**Estradiol**

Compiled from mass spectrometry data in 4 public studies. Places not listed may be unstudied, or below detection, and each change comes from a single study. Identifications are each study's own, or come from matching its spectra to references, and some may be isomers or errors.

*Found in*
* pancreas (Homo sapiens): 1 study
* kidney cortex (Mus musculus): 1 study
* liver (Mus musculus): 1 study
* adrenal gland (Rattus norvegicus): 1 study
* liver (Rattus norvegicus): 1 study
* blood plasma (Rattus norvegicus): 1 study
* placenta (Rattus norvegicus): 1 study
* fetal liver (Rattus norvegicus): 1 study
* fetal brain (Rattus norvegicus): 1 study